GLYMA_03G118800 (RRM domain-containing protein) in Glycine max

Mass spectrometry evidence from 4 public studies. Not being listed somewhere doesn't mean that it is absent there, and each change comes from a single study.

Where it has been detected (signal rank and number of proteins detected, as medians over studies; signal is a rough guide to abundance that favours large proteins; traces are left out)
  leaf; rank 1100 of 7200 (1 study)
  root; rank 1400 of 5500 (1 study)
  alternative protein food; rank 1700 of 4300 (1 study)
  seed; rank 1900 of 3500 (1 study)